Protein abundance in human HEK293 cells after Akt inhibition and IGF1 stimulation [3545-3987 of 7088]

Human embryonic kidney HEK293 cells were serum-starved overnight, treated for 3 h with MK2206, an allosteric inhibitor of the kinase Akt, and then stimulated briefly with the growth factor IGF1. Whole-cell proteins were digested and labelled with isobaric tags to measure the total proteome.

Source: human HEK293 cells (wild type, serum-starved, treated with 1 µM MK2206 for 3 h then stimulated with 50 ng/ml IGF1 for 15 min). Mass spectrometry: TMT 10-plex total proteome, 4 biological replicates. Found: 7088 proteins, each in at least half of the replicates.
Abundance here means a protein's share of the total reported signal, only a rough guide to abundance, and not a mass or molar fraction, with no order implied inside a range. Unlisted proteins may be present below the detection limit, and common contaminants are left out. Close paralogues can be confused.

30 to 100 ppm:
Acetoacetyl-CoA synthetase (AACS) [Q86V21]; Protein AAR2 homolog (AAR2) [Q9Y312]; sn-1-specific diacylglycerol lipase ABHD11 (ABHD11) [Q8NFV4]; Tyrosine-protein kinase ABL1 (ABL1) [P00519]; Lysosomal acid phosphatase (ACP2) [P11117]; Acetyl-coenzyme A synthetase, cytoplasmic (ACSS2) [Q9NR19]; Disintegrin and metalloproteinase domain-containing protein 9 (ADAM9) [Q13443]; tRNA-specific adenosine deaminase 2 (ADAT2) [Q7Z6V5]; ADP-dependent glucokinase (ADPGK) [Q9BRR6]; ATPase family gene 2 protein homolog B (AFG2B) [Q9BVQ7]; 1-acyl-sn-glycerol-3-phosphate acyltransferase gamma (AGPAT3) [Q9NRZ7]; 1-acyl-sn-glycerol-3-phosphate acyltransferase delta (AGPAT4) [Q9NRZ5]; 1-acyl-sn-glycerol-3-phosphate acyltransferase epsilon (AGPAT5) [Q9NUQ2]; Adenylate kinase isoenzyme 6 (AK6) [Q9Y3D8]; RAC-beta serine/threonine-protein kinase (AKT2) [P31751]; AP-2 complex subunit sigma (AP2S1) [P53680].
Adenomatous polyposis coli protein (APC) [P25054]; MICOS complex subunit MIC26 (APOO) [Q9BUR5]; MICOS complex subunit MIC27 (APOOL) [Q6UXV4]; ADP-ribosylation factor 5 (ARF5) [P84085]; Rho GTPase-activating protein 10 (ARHGAP10) [A1A4S6]; ARL14 effector protein (ARL14EP) [Q8N8R7]; LisH domain-containing protein ARMC9 (ARMC9) [Q7Z3E5]; Armadillo repeat-containing X-linked protein 3 (ARMCX3) [Q9UH62]; Aryl hydrocarbon receptor nuclear translocator (ARNT) [P27540]; Acid ceramidase (ASAH1) [Q13510]; Activating signal cointegrator 1 complex subunit 2 (ASCC2) [Q9H1I8]; Cyclic AMP-dependent transcription factor ATF-2 (ATF2) [P15336]; Phospholipid-transporting ATPase IG (ATP11C) [Q8NB49]; Potassium-transporting ATPase alpha chain 2 (ATP12A) [P54707]; Sodium/potassium-transporting ATPase subunit beta-1 (ATP1B1) [P05026]; V-type proton ATPase subunit S1 (ATP6AP1) [Q15904].
Aurora kinase B (AURKB) [Q96GD4]; Cell death regulator Aven (AVEN) [Q9NQS1]; Transcription regulator protein BACH1 (BACH1) [O14867]; BAG family molecular chaperone regulator 3 (BAG3) [O95817]; BCL11 transcription factor A (BCL11A) [Q9H165]; BEN domain-containing protein 3 (BEND3) [Q5T5X7]; Lys-63-specific deubiquitinase BRCC36 (BRCC3) [P46736]; Bromodomain-containing protein 8 (BRD8) [Q9H0E9]; UPF0488 protein C8orf33 (C8orf33) [Q9H7E9]; Calcineurin-binding protein cabin-1 (CABIN1) [Q9Y6J0]; Calcium/calmodulin-dependent protein kinase type 1 (CAMK1) [Q14012]; Calcium/calmodulin-dependent protein kinase kinase 1 (CAMKK1) [Q8N5S9]; Calpain-15 (CAPN15) [O75808]; Calpain-7 (CAPN7) [Q9Y6W3]; Carnosine N-methyltransferase (CARNMT1) [Q8N4J0]; Chromobox protein homolog 8 (CBX8) [Q9HC52].
Thyroid transcription factor 1-associated protein 26 (CCDC59) [Q9P031]; CD151 antigen (CD151) [P48509]; CDP-diacylglycerol--inositol 3-phosphatidyltransferase (CDIPT) [O14735]; Cyclin-dependent kinase 5 (CDK5) [Q00535]; Cyclin-dependent kinase 6 (CDK6) [Q00534]; Cyclin-dependent kinase inhibitor 2A (CDKN2A) [P42771]; Centrosomal protein of 131 kDa (CEP131) [Q9UPN4]; Centrosomal protein of 44 kDa (CEP44) [Q9C0F1]; Centrosomal protein of 85 kDa (CEP85) [Q6P2H3]; Rab proteins geranylgeranyltransferase component A 1 (CHM) [P24386]; Charged multivesicular body protein 3 (CHMP3) [Q9Y3E7]; Chromosome transmission fidelity protein 18 homolog (CHTF18) [Q8WVB6]; Probable cytosolic iron-sulfur protein assembly protein CIAO1 (CIAO1) [O76071]; CDGSH iron-sulfur domain-containing protein 3, mitochondrial (CISD3) [P0C7P0]; Putative lipid scramblase CLPTM1 (CLPTM1) [O96005]; Claspin (CLSPN) [Q9HAW4].
Clathrin light chain B (CLTB) [P09497]; Cx9C motif-containing protein 4 (CMC4) [P56277]; Protein canopy homolog 3 (CNPY3) [Q9BT09]; 2-methoxy-6-polyprenyl-1,4-benzoquinol methylase, mitochondrial (COQ5) [Q5HYK3]; Coronin-1A (CORO1A) [P31146]; Cytochrome c oxidase subunit 7C, mitochondrial (COX7C) [P15954]; Cystathionine gamma-lyase (CTH) [P32929]; Dipeptidyl peptidase 1 (CTSC) [P53634]; Deoxycytidylate deaminase (DCTD) [P32321]; Dynactin subunit 6 (DCTN6) [O00399]; Triacylglycerol hydrolase DDHD2 (DDHD2) [O94830]; Probable ATP-dependent RNA helicase DDX59 (DDX59) [Q5T1V6]; C-myc promoter-binding protein (DENND4A) [Q7Z401]; Protein DENND6A (DENND6A) [Q8IWF6]; DmX-like protein 1 (DMXL1) [Q9Y485]; Deoxyribonuclease-2-alpha (DNASE2) [O00115].
Dynamin-1 (DNM1) [Q05193]; DNA (cytosine-5)-methyltransferase 3A (DNMT3A) [Q9Y6K1]; Aspartyl aminopeptidase (DNPEP) [Q9ULA0]; Deoxynucleotidyltransferase terminal-interacting protein 1 (DNTTIP1) [Q9H147]; Dedicator of cytokinesis protein 6 (DOCK6) [Q96HP0]; D-aminoacyl-tRNA deacylase 1 (DTD1) [Q8TEA8]; tRNA-dihydrouridine(16/17) synthase [NAD(P)(+)]-like (DUS1L) [Q6P1R4]; Protein ECT2 (ECT2) [Q9H8V3]; Peroxisomal bifunctional enzyme (EHHADH) [Q08426]; Eukaryotic translation initiation factor 4E type 2 (EIF4E2) [O60573]; EARP and GARP complex-interacting protein 1 (EIPR1) [Q53HC9]; ELAV-like protein 2 (ELAVL2/ELAVL4) [Q12926]; Elongin-C (ELOC) [Q15369]; Elongator complex protein 6 (ELP6) [Q0PNE2]; ER membrane protein complex subunit 10 (EMC10) [Q5UCC4]; BRCA2-interacting transcriptional repressor EMSY (EMSY) [Q7Z589].
Transcription and mRNA export factor ENY2 (ENY2) [Q9NPA8]; Exocyst complex component 6B (EXOC6B) [Q9Y2D4]; Fumarylacetoacetase (FAH) [P16930]; FERM, ARHGEF and pleckstrin domain-containing protein 1 (FARP1) [Q9Y4F1]; FAST kinase domain-containing protein 5, mitochondrial (FASTKD5) [Q7L8L6]; F-box/LRR-repeat protein 20 (FBXL20) [Q96IG2]; F-box only protein 3 (FBXO3) [Q9UK99]; rRNA-processing protein FCF1 homolog (FCF1) [Q9Y324]; Acidic fibroblast growth factor intracellular-binding protein (FIBP) [O43427]; Protein FRA10AC1 (FRA10AC1) [Q70Z53]; FUN14 domain-containing protein 2 (FUNDC2) [Q9BWH2]; Frataxin, mitochondrial (FXN) [Q16595]; Gamma-aminobutyric acid receptor-associated protein-like 2 (GABARAPL2) [P60520]; GA-binding protein subunit beta-1 (GABPB1) [Q06547]; Galactose mutarotase (GALM) [Q96C23]; Glutamate--cysteine ligase regulatory subunit (GCLM) [P48507].
Glycine cleavage system H protein, mitochondrial (GCSH) [P23434]; Gem-associated protein 6 (GEMIN6) [Q8WXD5]; Vitamin K-dependent gamma-carboxylase (GGCX) [P38435]; GRB10-interacting GYF protein 1 (GIGYF1) [O75420]; DNA replication complex GINS protein SLD5 (GINS4) [Q9BRT9]; Alpha-galactosidase A (GLA) [P06280]; Ganglioside GM2 activator (GM2A) [P17900]; Guanine nucleotide-binding protein subunit beta-like protein 1 (GNB1L) [Q9BYB4]; Guanine nucleotide-binding protein G(I)/G(S)/G(O) subunit gamma-12 (GNG12) [Q9UBI6]; Dihydroxyacetone phosphate acyltransferase (GNPAT) [O15228]; Golgin subfamily A member 7 (GOLGA7) [Q7Z5G4]; Golgi phosphoprotein 3-like (GOLPH3L) [Q9H4A5]; Golgi SNAP receptor complex member 1 (GOSR1) [O95249]; Glypican-4 (GPC4) [O75487]; General transcription factor IIE subunit 1 (GTF2E1) [P29083]; 5-taurinomethyluridine-[tRNA] synthase subunit GTPB3, mitochondrial (GTPBP3) [Q969Y2].
Guanylate kinase (GUK1) [Q16774]; Histone H2A type 3 (H2AC25/H2AC4) [Q7L7L0]; HAUS augmin-like complex subunit 7 (HAUS7) [Q99871]; HAUS augmin-like complex subunit 8 (HAUS8) [Q9BT25]; Guanosine-3',5'-bis(diphosphate) 3'-pyrophosphohydrolase MESH1 (HDDC3) [Q8N4P3]; Hepatoma-derived growth factor-related protein 3 (HDGFL3) [Q9Y3E1]; Haloacid dehalogenase-like hydrolase domain-containing protein 2 (HDHD2) [Q9H0R4]; E3 ISG15--protein ligase HERC5 (HERC5) [Q9UII4]; High mobility group protein 20A (HMG20A) [Q9NP66]; High mobility group nucleosome-binding domain-containing protein 5 (HMGN5) [P82970]; Homer protein homolog 1 (HOMER1) [Q86YM7]; Estradiol 17-beta-dehydrogenase 11 (HSD17B11) [Q8NBQ5]; Heat shock protein beta-1 (HSPB1) [P04792]; Iron-sulfur cluster assembly factor IBA57, mitochondrial (IBA57) [Q5T440]; Inhibitor of Bruton tyrosine kinase (IBTK) [Q9P2D0]; Interferon-induced protein with tetratricopeptide repeats 5 (IFIT5) [Q13325].
Interferon-related developmental regulator 2 (IFRD2) [Q12894]; Intraflagellar transport protein 140 homolog (IFT140) [Q96RY7]; Chromatin-remodeling ATPase INO80 (INO80) [Q9ULG1]; Inositol polyphosphate 1-phosphatase (INPP1) [P49441]; Type II inositol 1,4,5-trisphosphate 5-phosphatase (INPP5B) [P32019]; Insulin receptor (INSR) [P06213]; Integrator complex subunit 10 (INTS10) [Q9NVR2]; Integrator complex subunit 11 (INTS11) [Q5TA45]; IQ motif and SEC7 domain-containing protein 1 (IQSEC1) [Q6DN90]; Transcription factor Jun (JUN) [P05412]; Histone acetyltransferase KAT2A (KAT2A) [Q92830]; ER lumen protein-retaining receptor 1 (KDELR1/KDELR2) [P24390]; Lysine-specific demethylase 3A (KDM3A) [Q9Y4C1]; KH homology domain-containing protein 4 (KHDC4) [Q7Z7F0]; Protein KHNYN (KHNYN) [O15037]; Dyslexia-associated protein KIAA0319-like protein (KIAA0319L) [Q8IZA0].
Uncharacterized protein KIAA1671 (KIAA1671) [Q9BY89]; Kinesin-like protein KIF20B (KIF20B) [Q96Q89]; Outer kinetochore KNL1 complex subunit KNL1 (KNL1) [Q8NG31]; LINE-1 retrotransposable element ORF1 protein (L1RE1) [Q9UN81]; EKC/KEOPS complex subunit LAGE3 (LAGE3) [Q14657]; Ligand-dependent corepressor (LCOR) [Q96JN0]; Galectin-3-binding protein (LGALS3BP) [Q08380]; Protein lin-54 homolog (LIN54) [Q6MZP7]; Protein lin-9 homolog (LIN9) [Q5TKA1]; Endoplasmic reticulum junction formation protein lunapark (LNPK) [Q9C0E8]; Lysophosphatidylcholine acyltransferase 1 (LPCAT1) [Q8NF37]; Leucine-rich repeat and calponin homology domain-containing protein 2 (LRCH2) [Q5VUJ6]; Leucine-rich repeat flightless-interacting protein 2 (LRRFIP2) [Q9Y608]; E3 ubiquitin-protein ligase LRSAM1 (LRSAM1) [Q6UWE0]; U6 snRNA-associated Sm-like protein LSm8 (LSM8) [O95777]; Complex III assembly factor LYRM7 (LYRM7) [Q5U5X0].
Macoilin (MACO1) [Q8N5G2]; Alpha-mannosidase 2 (MAN2A1) [Q16706]; Dual specificity mitogen-activated protein kinase kinase 7 (MAP2K7) [O14733]; Mitogen-activated protein kinase kinase kinase 2 (MAP3K2) [Q9Y2U5]; Mitogen-activated protein kinase kinase kinase 7 (MAP3K7) [O43318]; Mitogen-activated protein kinase 8 (MAPK8) [P45983]; Microtubule-associated protein RP/EB family member 3 (MAPRE3) [Q9UPY8]; Magnesium-dependent phosphatase 1 (MDP1) [Q86V88]; Enoyl-[acyl-carrier-protein] reductase, mitochondrial (MECR) [Q9BV79]; Protein MEMO1 (MEMO1) [Q9Y316]; Methyltransferase-like 26 (METTL26) [Q96S19]; Mitofusin-1 (MFN1) [Q8IWA4]; E3 ubiquitin-protein ligase Midline-1 (MID1) [O15344]; Mitotic deacetylase-associated SANT domain protein (MIDEAS) [Q6PJG2]; Multiple inositol polyphosphate phosphatase 1 (MINPP1) [Q9UNW1]; Muskelin (MKLN1) [Q9UL63].
CDK-activating kinase assembly factor MAT1 (MNAT1) [P51948]; Adenylyltransferase and sulfurtransferase MOCS3 (MOCS3) [O95396]; Large ribosomal subunit protein uL10m (MRPL10) [Q7Z7H8]; Large ribosomal subunit protein uL14m (MRPL14) [Q6P1L8]; Large ribosomal subunit protein bL21m (MRPL21) [Q7Z2W9]; Large ribosomal subunit protein bL28m (MRPL28) [Q13084]; Large ribosomal subunit protein uL30m (MRPL30) [Q8TCC3]; Large ribosomal subunit protein bL34m (MRPL34) [Q9BQ48]; Large ribosomal subunit protein uL4m (MRPL4) [Q9BYD3]; Large ribosomal subunit protein mL53 (MRPL53) [Q96EL3]; Large ribosomal subunit protein mL63 (MRPL57) [Q9BQC6]; Small ribosomal subunit protein uS12m (MRPS12) [O15235]; Mitochondrial amidoxime-reducing component 1 (MTARC1) [Q5VT66]; Mitochondrial carrier homolog 1 (MTCH1) [Q9NZJ7]; 5-formyltetrahydrofolate cyclo-ligase (MTHFS) [P49914]; Myotubularin-related protein 9 (MTMR9) [Q96QG7].
Methionine synthase reductase (MTRR) [Q9UBK8]; Metaxin-3 (MTX3) [Q5HYI7]; Deubiquitinase MYSM1 (MYSM1) [Q5VVJ2]; N-acetyl-D-glucosamine kinase (NAGK) [Q9UJ70]; Natural cytotoxicity triggering receptor 3 ligand 1 (NCR3LG1) [Q68D85]; Nuclear distribution protein nudE homolog 1 (NDE1) [Q9NXR1]; Protein NDRG1 (NDRG1) [Q92597]; Protein NDRG3 (NDRG3) [Q9UGV2]; NADH dehydrogenase [ubiquinone] 1 alpha subcomplex subunit 13 (NDUFA13) [Q9P0J0]; NADH dehydrogenase [ubiquinone] iron-sulfur protein 5 (NDUFS5) [O43920]; Adaptin ear-binding coat-associated protein 1 (NECAP1) [Q8NC96]; Nectin-2 (NECTIN2) [Q92692]; Neudesin (NENF) [Q9UMX5]; Nucleolus and neural progenitor protein (NEPRO) [Q6NW34]; Nuclear transcription factor Y subunit beta (NFYB) [P25208]; Nitric oxide-associated protein 1 (NOA1) [Q8NC60].
Nucleolar protein 12 (NOL12) [Q9UGY1]; H/ACA ribonucleoprotein complex subunit 3 (NOP10) [Q9NPE3]; NOP protein chaperone 1 (NOPCHAP1) [Q8N5I9]; NPC intracellular cholesterol transporter 1 (NPC1) [O15118]; Nucleoplasmin-3 (NPM3) [O75607]; Neuroplastin (NPTN) [Q9Y639]; GTPase NRas (NRAS) [P01111]; Endonuclease III-like protein 1 (NTHL1) [P78549]; Oxidized purine nucleoside triphosphate hydrolase (NUDT1) [P36639]; Kinetochore protein Nuf2 (NUF2) [Q9BZD4]; Nucleoredoxin (NXN) [Q6DKJ4]; ADP-ribose glycohydrolase OARD1 (OARD1) [Q9Y530]; Centriole and centriolar satellite protein OFD1 (OFD1) [O75665]; Succinyl-CoA:3-ketoacid coenzyme A transferase 1, mitochondrial (OXCT1) [P55809]; Prolyl 3-hydroxylase 3 (P3H3) [Q8IVL6]; Phosphofurin acidic cluster sorting protein 1 (PACS1) [Q6VY07].
Platelet-activating factor acetylhydrolase IB subunit alpha2 (PAFAH1B2) [P68402]; Protein PALS1 (PALS1) [Q8N3R9]; Presenilin-associated rhomboid-like protein, mitochondrial (PARL) [Q9H300]; POZ-, AT hook-, and zinc finger-containing protein 1 (PATZ1) [Q9HBE1]; PCNA-associated factor (PCLAF) [Q15004]; Programmed cell death protein 2-like (PDCD2L) [Q9BRP1]; Phosducin-like protein 3 (PDCL3) [Q9H2J4]; All trans-polyprenyl-diphosphate synthase PDSS2 (PDSS2) [Q86YH6]; Astrocytic phosphoprotein PEA-15 (PEA15) [Q15121]; Peroxisomal targeting signal 1 receptor (PEX5) [P50542]; 6-phosphofructo-2-kinase/fructose-2,6-bisphosphatase 3 (PFKFB3) [Q16875]; Glucose 1,6-bisphosphate synthase (PGM2L1) [Q6PCE3]; Phosphatase and actin regulator 4 (PHACTR4) [Q8IZ21]; PHD finger protein 21A (PHF21A) [Q96BD5]; Phosphorylase b kinase regulatory subunit beta (PHKB) [Q93100]; Phosphatidylinositol 4-kinase type 2-alpha (PI4K2A) [Q9BTU6].
Progesterone-induced-blocking factor 1 (PIBF1) [Q8WXW3]; GPI-anchor transamidase component PIGS (PIGS) [Q96S52]; GPI-anchor transamidase component PIGT (PIGT) [Q969N2]; 1-phosphatidylinositol 3-phosphate 5-kinase (PIKFYVE) [Q9Y2I7]; Pirin (PIR) [O00625]; Plakophilin-4 (PKP4) [Q99569]; Plexin-A2 (PLXNA2) [O75051]; PMS1 protein homolog 1 (PMS1) [P54277]; DNA polymerase epsilon subunit 3 (POLE3) [Q9NRF9]; DNA polymerase subunit gamma-2 (POLG2) [Q9UHN1]; DNA-directed RNA polymerases I and III subunit RPAC2 (POLR1D) [Q9Y2S0]; DNA-directed RNA polymerase II subunit RPB7 (POLR2G) [P62487]; DNA-directed RNA polymerase III subunit RPC4 (POLR3D) [P05423]; DNA-directed RNA polymerase III subunit RPC6 (POLR3F) [Q9H1D9]; POU domain, class 3, transcription factor 3 (POU3F3/POU3F4) [P20264]; RING-type E3 ubiquitin-protein ligase PPIL2 (PPIL2) [Q13356].
Peptidyl-prolyl cis-trans isomerase-like 3 (PPIL3) [Q9H2H8]; Serine/threonine-protein phosphatase PP1-beta catalytic subunit (PPP1CB) [P62140]; Serine/threonine-protein phosphatase 4 catalytic subunit (PPP4C) [P60510]; Serine/threonine-protein phosphatase 6 regulatory subunit 1 (PPP6R1) [Q9UPN7]; PRA1 family protein 2 (PRAF2) [O60831]; Guanine nucleotide-exchange factor SEC12 (PREB) [Q9HCU5]; cAMP-dependent protein kinase type II-beta regulatory subunit (PRKAR2B) [P31323]; Serine/threonine-protein kinase D2 (PRKD2) [Q9BZL6]; PH and SEC7 domain-containing protein 3 (PSD3) [Q9NYI0]; Phosphatidylserine synthase 1 (PTDSS1) [P48651]; N-acetyltaurine hydrolase (PTER) [Q96BW5]; Prostaglandin reductase 3 (PTGR3) [Q8N4Q0]; Protein tyrosine phosphatase type IVA 1 (PTP4A1) [Q93096]; Putative peptidyl-tRNA hydrolase PTRHD1 (PTRHD1) [Q6GMV3]; Ras-related protein Rab-23 (RAB23) [Q9ULC3]; Ras-related protein Rab-34 (RAB34) [Q9BZG1].
Ras-related protein Rab-5B (RAB5B) [P61020]; Ras-related protein Rab-9A (RAB9A) [P51151]; Rab GTPase-activating protein 1-like (RABGAP1L) [Q5R372]; Geranylgeranyl transferase type-2 subunit beta (RABGGTB) [P53611]; Rab-like protein 3 (RABL3) [Q5HYI8]; Cell cycle checkpoint protein RAD17 (RAD17) [O75943]; Helicase ARIP4 (RAD54L2) [Q9Y4B4]; Ras-associated and pleckstrin homology domains-containing protein 1 (RAPH1) [Q70E73]; Ribonucleoprotein PTB-binding 2 (RAVER2) [Q9HCJ3]; Serine hydrolase RBBP9 (RBBP9) [O75884]; Retinoblastoma-like protein 1 (RBL1) [P28749]; RNA-binding protein 42 (RBM42) [Q9BTD8]; E3 ubiquitin-protein ligase RBX1 (RBX1) [P62877]; RCC1-like G exchanging factor-like protein (RCC1L) [Q96I51]; RING finger and CHY zinc finger domain-containing protein 1 (RCHY1) [Q96PM5]; Retinol dehydrogenase 14 (RDH14) [Q9HBH5].
Receptor-interacting serine/threonine-protein kinase 1 (RIPK1) [Q13546]; Zinc finger protein Rlf (RLF) [Q13129]; Regulator of microtubule dynamics protein 1 (RMDN1) [Q96DB5]; Ribonuclease T2 (RNASET2) [O00584]; E3 ubiquitin-protein ligase RNF14 (RNF14) [Q9UBS8]; E3 ubiquitin-protein ligase RNF169 (RNF169) [Q8NCN4]; E3 ubiquitin-protein ligase RNF213 (RNF213) [Q63HN8]; RNA polymerase II-associated protein 1 (RPAP1) [Q9BWH6]; Ribosome production factor 1 (RPF1) [Q9H9Y2]; Ribosomal protein eL22-like (RPL22L1) [Q6P5R6]; Active regulator of SIRT1 (RPS19BP1) [Q86WX3]; Mitochondrial mRNA pseudouridine synthase RPUSD3 (RPUSD3) [Q6P087]; Ribonucleoside-diphosphate reductase subunit M2 B (RRM2B) [Q7LG56]; Probable ribosome biogenesis protein RLP24 (RSL24D1) [Q9UHA3]; Serine/Arginine-related protein 53 (RSRC1) [Q96IZ7]; RWD domain-containing protein 1 (RWDD1) [Q9H446].
SAC3 domain-containing protein 1 (SAC3D1) [A6NKF1]; Histone deacetylase complex subunit SAP130 (SAP130) [Q9H0E3]; Histone deacetylase complex subunit SAP30 (SAP30) [O75446]; DNA-binding protein SATB2 (SATB2) [Q9UPW6]; Secretory carrier-associated membrane protein 1 (SCAMP1) [O15126]; Secretory carrier-associated membrane protein 2 (SCAMP2) [O15127]; Scavenger receptor class F member 2 (SCARF2) [Q96GP6]; Selenocysteine lyase (SCLY) [Q96I15]; Protein SCO2 homolog, mitochondrial (SCO2) [O43819]; Secernin-2 (SCRN2) [Q96FV2]; Syntenin-1 (SDCBP) [O00560]; Protein transport protein Sec24D (SEC24D) [O94855]; Septin-10 (SEPTIN10) [Q9P0V9]; Small EDRK-rich factor 2 (SERF2) [P84101]; Leukocyte elastase inhibitor (SERPINB1) [P30740]; Sestrin-2 (SESN2) [P58004].
Splicing factor 3B subunit 5 (SF3B5) [Q9BWJ5]; Sideroflexin-2 (SFXN2) [Q96NB2]; SH3 domain-containing protein 19 (SH3D19) [Q5HYK7]; SH3 and PX domain-containing protein 2B (SH3PXD2B) [A1X283]; SLAIN motif-containing protein 2 (SLAIN2) [Q9P270]; Mitochondrial carnitine/acylcarnitine carrier protein (SLC25A20) [O43772]; ADP/ATP translocase 1 (SLC25A4) [P12235]; Sodium-coupled neutral amino acid symporter 1 (SLC38A1) [Q9H2H9]; Zinc transporter SLC39A7 (SLC39A7) [Q92504]; Ribosome biogenesis protein SLX9 homolog (SLX9) [Q9NSI2]; SWI/SNF-related matrix-associated actin-dependent regulator of chromatin subfamily A member 1 (SMARCA1) [P28370]; SWI/SNF-related matrix-associated actin-dependent regulator of chromatin subfamily A member 2 (SMARCA2) [P51531]; SWI/SNF-related matrix-associated actin-dependent regulator of chromatin subfamily A-like protein 1 (SMARCAL1) [Q9NZC9]; Telomerase-binding protein EST1A (SMG6) [Q86US8]; Nonsense-mediated mRNA decay factor SMG7 (SMG7) [Q92540]; Protein-lysine N-trimethyltransferase SMYD5 (SMYD5) [Q6GMV2].
Smad nuclear-interacting protein 1 (SNIP1) [Q8TAD8]; U4/U6.U5 small nuclear ribonucleoprotein 27 kDa protein (SNRNP27) [Q8WVK2]; Small nuclear ribonucleoprotein E (SNRPE) [P62304]; Transcription factor Sp3 (SP3) [Q02447]; Sperm-associated antigen 5 (SPAG5) [Q96R06]; Sperm-associated antigen 7 (SPAG7) [O75391]; Kinetochore protein Spc24 (SPC24) [Q8NBT2]; Kinetochore protein Spc25 (SPC25) [Q9HBM1]; Sepiapterin reductase (SPR) [P35270]; Signal transducer and activator of transcription 3 (STAT3) [P40763]; Stromal interaction molecule 1 (STIM1) [Q13586]; Serine/threonine-protein kinase 11-interacting protein (STK11IP) [Q8N1F8]; STE20/SPS1-related proline-alanine-rich protein kinase (STK39) [Q9UEW8]; Striatin-4 (STRN4) [Q9NRL3]; Syntaxin-16 (STX16) [O14662]; Syntaxin-18 (STX18) [Q9P2W9].
Inactive C-alpha-formylglycine-generating enzyme 2 (SUMF2) [Q8NBJ7]; Surfeit locus protein 1 (SURF1) [Q15526]; Sushi domain-containing protein 5 (SUSD5) [O60279]; Synaptojanin-2-binding protein (SYNJ2BP) [P57105]; SUZ RNA-binding domain-containing (SZRD1) [Q7Z422]; TGF-beta-activated kinase 1 and MAP3K7-binding protein 2 (TAB2) [Q9NYJ8]; Transforming acidic coiled-coil-containing protein 1 (TACC1) [O75410]; Translational activator of cytochrome c oxidase 1 (TACO1) [Q9BSH4]; TBC1 domain family member 2B (TBC1D2B) [Q9UPU7]; Tubulin-specific chaperone cofactor E-like protein (TBCEL) [Q5QJ74]; Tudor domain-containing protein 3 (TDRD3) [Q9H7E2]; Telomeric repeat-binding factor 1 (TERF1) [P54274]; Telomeric repeat-binding factor 2 (TERF2) [Q15554]; Testis-expressed protein 264 (TEX264) [Q9Y6I9]; Trans-Golgi network integral membrane protein 2 (TGOLN2) [O43493]; THO complex subunit 7 (THOC7) [Q6I9Y2].
Cytotoxic granule associated RNA binding protein TIA1 (TIA1) [P31483]; Rho guanine nucleotide exchange factor TIAM1 (TIAM1) [Q13009]; Metalloproteinase inhibitor 3 (TIMP3) [P35625]; Tight junction-associated protein 1 (TJAP1) [Q5JTD0]; Transmembrane 9 superfamily member 2 (TM9SF2) [Q99805]; Calcium load-activated calcium channel (TMCO1) [Q9UM00]; Transmembrane emp24 domain-containing protein 4 (TMED4) [Q7Z7H5]; Protein TMED8 (TMED8) [Q6PL24]; Trimeric intracellular cation channel type B (TMEM38B) [Q9NVV0]; Trimethyllysine dioxygenase, mitochondrial (TMLHE) [Q9NVH6]; Thiol S-methyltransferase TMT1A (TMT1A) [Q9H8H3]; Tenascin (TNC) [P24821]; Trinucleotide repeat-containing gene 6A protein (TNRC6A) [Q8NDV7]; Mitochondrial import receptor subunit TOM20 homolog (TOMM20) [Q15388]; Torsin-1A (TOR1A) [O14656]; TraB domain-containing protein (TRABD) [Q9H4I3].
TRAF3-interacting protein 1 (TRAF3IP1) [Q8TDR0]; Trafficking protein particle complex subunit 11 (TRAPPC11) [Q7Z392]; tRNA dimethylallyltransferase (TRIT1) [Q9H3H1]; tRNA methyltransferase 10 homolog A (TRMT10A) [Q8TBZ6]; Pseudouridylate synthase TRUB2, mitochondrial (TRUB2) [O95900]; Hamartin (TSC1) [Q92574]; tRNA-splicing endonuclease subunit Sen34 (TSEN34) [Q9BSV6]; Translocator protein (TSPO) [P30536]; Thiosulfate sulfurtransferase (TST) [Q16762]; Tetratricopeptide repeat protein 7B (TTC7B) [Q86TV6]; Thioredoxin domain-containing protein 9 (TXNDC9) [O14530]; Ubiquitin-conjugating enzyme E2 S (UBE2S) [Q16763]; Ubinuclein-1 (UBN1) [Q9NPG3]; Ubiquilin-1 (UBQLN1) [Q9UMX0]; E3 ubiquitin-protein ligase UHRF2 (UHRF2) [Q96PU4]; Cytochrome b-c1 complex subunit 6, mitochondrial (UQCRH) [P07919].
Up-regulator of cell proliferation (URGCP) [Q8TCY9]; Unconventional prefoldin RPB5 interactor 1 (URI1) [O94763]; Ubiquitin carboxyl-terminal hydrolase 3 (USP3) [Q9Y6I4]; rRNA-processing protein UTP23 homolog (UTP23) [Q9BRU9]; UV radiation resistance-associated gene protein (UVRAG) [Q9P2Y5]; Spermatogenesis-defective protein 39 homolog (VIPAS39) [Q9H9C1]; Vacuolar protein sorting-associated protein 72 homolog (VPS72) [Q15906]; Vesicle transport through interaction with t-SNAREs homolog 1B (VTI1B) [Q9UEU0]; Putative WAS protein family homolog 3 (WASH3P/WASH2P/WASHC1) [C4AMC7]; WD repeat-containing protein 41 (WDR41) [Q9HAD4]; WD repeat-containing protein 91 (WDR91) [A4D1P6]; E3 ubiquitin-protein ligase XIAP (XIAP) [P98170]; Xyloside xylosyltransferase 1 (XXYLT1) [Q8NBI6]; Tyrosine-protein kinase Yes (YES1) [P07947]; Zinc finger and BTB domain-containing protein 11 (ZBTB11) [O95625]; Abscission/NoCut checkpoint regulator (ZFYVE19) [Q96K21].
Zinc fingers and homeoboxes protein 1 (ZHX1) [Q9UKY1]; Zinc finger protein 143 (ZNF143) [P52747]; Zinc finger protein 281 (ZNF281) [Q9Y2X9]; Zinc finger protein 292 (ZNF292) [O60281]; Zinc finger protein 629 (ZNF629) [Q9UEG4]; Zinc finger protein 706 (ZNF706) [Q9Y5V0]; Zinc finger protein 711 (ZNF711) [Q9Y462]; Zinc finger protein 830 (ZNF830) [Q96NB3]; Zinc finger protein 845 (ZNF845/ZNF761) [Q96IR2]; Zinc finger HIT domain-containing protein 2 (ZNHIT2) [Q9UHR6]; Zinc finger SWIM domain-containing protein 8 (ZSWIM8) [A7E2V4].